== Cavia porcellus PKM (Pyruvate kinase) ==

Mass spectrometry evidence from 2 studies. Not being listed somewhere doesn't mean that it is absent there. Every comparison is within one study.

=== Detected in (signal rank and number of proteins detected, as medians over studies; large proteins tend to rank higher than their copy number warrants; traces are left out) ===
* retina	#7 of 6600 (1 study)
* choroid	#44 of 6700 (1 study)
* sclera	#54 of 6100 (1 study)
* cochlea	#26 of 1300 (1 study)